## hmgA (Homogentisate 1,2-dioxygenase) in Pseudomonas aeruginosa

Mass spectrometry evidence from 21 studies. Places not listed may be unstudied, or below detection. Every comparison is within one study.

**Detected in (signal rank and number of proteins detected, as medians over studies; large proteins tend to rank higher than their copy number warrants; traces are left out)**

cultured cells [rank 350 of 2800 (16 studies, middle half 240 to 560)]
pellicle biofilm [rank 380 of 1800 (1 study)]
cultured cells (Pseudomonas aeruginosa with Pseudomonas phage phiKZ) [rank 1400 of 3000 (2 studies, 1400 to 1500)]
cultured cells (Pseudomonas aeruginosa with Pseudomonas phage WCHPA-P1) [rank 2300 of 3400 (1 study)]

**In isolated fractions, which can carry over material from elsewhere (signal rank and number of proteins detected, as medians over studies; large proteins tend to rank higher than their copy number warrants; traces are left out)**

cultured cells, membranes [rank 460 of 3600 (1 study)]
cultured cells, extracellular vesicles [rank 310 of 1200 (1 study)]

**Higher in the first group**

hydrogen peroxide (2 h) vs untreated 2 h control — Pseudomonas aeruginosa clinical isolate LESB58 grown in cation-adjusted Mueller-Hinton broth — 1.6-fold (n=4)

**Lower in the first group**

carbenicillin (4 h) vs untreated 4 h control — Pseudomonas aeruginosa clinical isolate LESB58 grown in cation-adjusted Mueller-Hinton broth — 1.7-fold (n=4)
24 h carbon starvation (after nitrogen starvation) vs 48 h nitrogen starvation — Pseudomonas aeruginosa UCBPP-PA14 cells in MOPS minimal medium — 2.2-fold (n=4)
nutrient-replete growth vs 48 h nitrogen starvation — Pseudomonas aeruginosa UCBPP-PA14 cells in MOPS minimal medium — 8.7-fold (n=4)
3 h vs 1 h of growth — Pseudomonas aeruginosa PA14 liquid cultures — 3.1-fold (n=4)
10 µM D3 vs DMSO — Pseudomonas aeruginosa PAO1 cells — 1.5-fold (n=4)